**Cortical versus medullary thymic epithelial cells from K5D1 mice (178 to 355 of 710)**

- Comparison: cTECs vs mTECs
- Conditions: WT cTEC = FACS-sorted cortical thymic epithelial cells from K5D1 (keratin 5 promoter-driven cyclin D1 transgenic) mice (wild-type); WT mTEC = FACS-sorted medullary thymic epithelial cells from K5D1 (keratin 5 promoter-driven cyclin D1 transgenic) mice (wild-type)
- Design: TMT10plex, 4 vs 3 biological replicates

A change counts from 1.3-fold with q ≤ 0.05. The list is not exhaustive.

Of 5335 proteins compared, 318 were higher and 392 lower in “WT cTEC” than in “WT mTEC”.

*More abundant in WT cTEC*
Gene name	Accession	Factor	Same direction in
Prkcq	Q02111	1.6×	4/4
Cds1	P98191	1.6×	4/4
Psmb9	O35522	1.6×	4/4
Krt8	P11679	1.6×	4/4
Aldh6a1	Q9EQ20	1.6×	4/4
Agpat3	Q9D517	1.6×	4/4
Syngr1	O55100	1.6×	4/4
Sptan1	P16546	1.6×	4/4
Tgfbrap1	Q3UR70	1.6×	4/4
Tollip	Q9QZ06	1.6×	4/4
Zmpste24	Q80W54	1.6×	4/4
Rida	P52760	1.6×	4/4
Grap2	O89100	1.6×	4/4
Gnpda1	O88958	1.6×	4/4
Sptbn1	Q62261	1.6×	4/4
Pcna	P17918	1.6×	4/4
Pecr	Q99MZ7	1.5×	4/4
Gna11	P21278	1.5×	4/4
Fhl1	P97447	1.5×	4/4
Aldh4a1	Q8CHT0	1.5×	4/4
Dmd	P11531	1.5×	4/4
Csrp1	P97315	1.5×	4/4
Tppp	Q7TQD2	1.5×	4/4
H2-DMb1	P35737	1.5×	4/4
Ajuba	Q91XC0	1.5×	4/4
Impact	O55091	1.5×	4/4
Mthfd1	Q922D8	1.5×	4/4
Npl	Q9DCJ9	1.5×	4/4
Atp2b1	G5E829	1.5×	4/4
Sfn	O70456	1.5×	4/4
Lpcat2	Q8BYI6	1.5×	4/4
Rhob	P62746	1.5×	4/4
Copz2	Q9JHH9	1.5×	4/4
Epb41l5	Q8BGS1	1.5×	4/4
Enah	Q03173	1.5×	4/4
Gns	Q8BFR4	1.5×	4/4
Cdh2	P15116	1.5×	4/4
Igf2bp2	Q5SF07	1.5×	4/4
Rdx	P26043	1.5×	4/4
Rragc	Q99K70	1.5×	4/4
Gpi	P06745	1.5×	4/4
Ehhadh	Q9DBM2	1.5×	4/4
Lmod1	Q8BVA4	1.5×	4/4
Usp15	Q8R5H1	1.5×	4/4
Ndrg1	Q62433	1.5×	4/4
Hs2st1	Q8R3H7	1.5×	4/4
Sod1	P08228	1.5×	4/4
Got1	P05201	1.5×	4/4
Ivd	Q9JHI5	1.5×	4/4
Cfl2	P45591	1.5×	4/4
Ddt	O35215	1.5×	4/4
Dsc2	P55292	1.5×	4/4
Ralb	Q9JIW9	1.5×	4/4
Cpt1a	P97742	1.5×	4/4
Hgsnat	Q3UDW8	1.5×	4/4
Slc2a13	Q3UHK1	1.5×	4/4
Ptp4a1	Q63739	1.5×	4/4
Dnajb4	Q9D832	1.5×	4/4
Ganc	Q8BVW0	1.5×	4/4
Abtb3	Q6GQW0	1.5×	4/4
Anxa6	P14824	1.5×	4/4
Ank3	G5E8K5	1.5×	4/4
Cnn2	Q08093	1.5×	4/4
Maged1	Q9QYH6	1.5×	4/4
Dock8	Q8C147	1.5×	4/4
Gmpr	Q9DCZ1	1.5×	4/4
Dhrs11	Q3U0B3	1.5×	4/4
Ikzf1	Q03267	1.5×	4/4
Spart	Q8R1X6	1.4×	4/4
Hebp1	Q9R257	1.4×	4/4
Mmut	P16332	1.4×	4/4
Jak2	Q62120	1.4×	4/4
Gbp2	Q9Z0E6	1.4×	4/4
Mocos	Q14CH1	1.4×	4/4
Pdxk	Q8K183	1.4×	4/4
Thy1	P01831	1.4×	4/4
Cyth1	Q9QX11	1.4×	4/4
Septin9	Q80UG5	1.4×	4/4
Adss2	P46664	1.4×	4/4
Diras2	Q5PR73	1.4×	4/4
Aldoa	P05064	1.4×	4/4
Asns	Q61024	1.4×	4/4
Mast4	Q811L6	1.4×	4/4
Ccnd1	P25322	1.4×	4/4
Bicd2	Q921C5	1.4×	4/4
Itm2b	O89051	1.4×	4/4
Metap2	O08663	1.4×	4/4
Snx9	Q91VH2	1.4×	4/4
Atraid	Q6PGD0	1.4×	4/4

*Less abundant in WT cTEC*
Gene	Accession	Factor	Same direction in
Acsf2	Q8VCW8	2.2×	4/4
Map3k3	Q61084	2.2×	4/4
Dapk2	Q8VDF3	2.1×	4/4
Lxn	P70202	2.1×	4/4
Prcp	Q7TMR0	2.1×	4/4
Tkt	P40142	2.1×	4/4
Gdpd1	Q9CRY7	2.1×	4/4
Lad1	P57016	2.1×	4/4
Psme1	P97371	2.1×	4/4
Clu	Q06890	2.1×	4/4
Chdh	Q8BJ64	2.1×	4/4
Rab32	Q9CZE3	2×	4/4
Map2	P20357	2×	4/4
Efhd2	Q9D8Y0	2×	4/4
Arg1	Q61176	2×	4/4
Tmed3	Q78IS1	2×	4/4
Vim	P20152	2×	4/4
Ltf	P08071	2×	4/4
Des	P31001	2×	4/4
Prph	P15331	2×	4/4
Ca2	P00920	2×	4/4
Inpp5d	Q9ES52	1.9×	4/4
Zfp37	P17141	1.9×	4/4
Gramd4	Q8CB44	1.9×	4/4
Clmn	Q8C5W0	1.9×	4/4
Syngr2	O55101	1.9×	4/4
Aox4	Q3TYQ9	1.9×	4/4
Gsta4	P24472	1.9×	4/4
Mcf2l	Q64096	1.9×	4/4
Pla2g4a	P47713	1.9×	4/4
Isyna1	Q9JHU9	1.9×	4/4
Papss2	O88428	1.9×	4/4
Clca3a1	Q9QX15	1.9×	4/4
Abcb1b	P06795	1.9×	4/4
Ctsa	P16675	1.9×	4/4
Dipk2a	Q3USZ8	1.9×	4/4
Ly6d	P35459	1.8×	4/4
Cpt2	P52825	1.8×	4/4
Chil3	O35744	1.8×	4/4
Ext2	P70428	1.8×	4/4
Stat5a	P42230	1.8×	4/4
Myh1	Q5SX40	1.8×	4/4
Epb41l1	Q9Z2H5	1.8×	4/4
Alox5	P48999	1.8×	4/4
S100a6	P14069	1.8×	4/4
Cygb	Q9CX80	1.8×	4/4
Apob	E9Q414	1.8×	4/4
Dnase1l3	O55070	1.8×	4/4
Nipsnap1	O55125	1.8×	4/4
Atp1b1	P14094	1.8×	4/4
Rin3	P59729	1.8×	4/4
Akr1c13	Q8VC28	1.8×	4/4
Gsdma	Q9EST1	1.8×	4/4
Cyp2f2	P33267	1.8×	4/4
Kyat1	Q8BTY1	1.8×	4/4
Unc93b1	Q8VCW4	1.8×	4/4
Ephb4	P54761	1.7×	4/4
Zfp41	Q02526	1.7×	4/4
Tmem19	Q91W52	1.7×	4/4
Trex1	Q91XB0	1.7×	4/4
Rdh12	Q8BYK4	1.7×	4/4
Inf2	Q0GNC1	1.7×	4/4
Rhoc	Q62159	1.7×	4/4
Pon3	Q62087	1.7×	4/4
Aldh3b2	E9Q3E1	1.7×	4/4
Lcp1	Q61233	1.7×	4/4
Lgals7	O54974	1.7×	4/4
Itpr3	P70227	1.7×	4/4
Entpd5	Q9WUZ9	1.7×	4/4
Ddah1	Q9CWS0	1.7×	4/4
Bspry	Q80YW5	1.7×	4/4
Ddah2	Q99LD8	1.7×	4/4
Lhpp	Q9D7I5	1.7×	4/4
Gm2a	Q60648	1.7×	4/4
Sema4c	Q64151	1.7×	4/4
Smpd3	Q9JJY3	1.7×	4/4
Fgd5	Q80UZ0	1.7×	4/4
Ehd1	Q9WVK4	1.7×	4/4
Mttp	O08601	1.7×	4/4
Slc25a35	Q5SWT3	1.7×	4/4
P2rx4	Q9JJX6	1.7×	4/4
Tspo	P50637	1.7×	4/4
Hspa2	P17156	1.6×	4/4
C3	P01027	1.6×	4/4
H2-Eb1	P04230	1.6×	4/4
Plcg2	Q8CIH5	1.6×	4/4
Myl9	Q9CQ19	1.6×	4/4
Hspa5	P20029	1.6×	4/4
Syk	P48025	1.6×	4/4